**PGAM2 (Phosphoglycerate mutase) in Apis mellifera**

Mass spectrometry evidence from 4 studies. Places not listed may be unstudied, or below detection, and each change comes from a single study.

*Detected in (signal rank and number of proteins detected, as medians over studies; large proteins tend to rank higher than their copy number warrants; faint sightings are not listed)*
• whole body | no. 30 of 1700 (1 study)
• sperm | no. 49 of 1800 (2 studies, 41 to 57)
• venom | no. 150 of 450 (1 study)